**Os01g0284700 (Peptidyl-prolyl cis-trans isomerase) in Oryza sativa**

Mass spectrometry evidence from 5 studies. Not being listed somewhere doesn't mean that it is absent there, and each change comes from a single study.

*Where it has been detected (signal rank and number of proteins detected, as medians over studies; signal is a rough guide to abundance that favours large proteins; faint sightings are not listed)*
- seed: #2100 of 6000 (1 study)
- seedling: #1800 of 4200 (1 study)
- shoot: #2000 of 4300 (1 study)
- leaf: #2800 of 7500 (3 studies, 2200 to 3100)
- shoot (Oryza sativa with Rhizoctonia solani): #2100 of 4300 (1 study)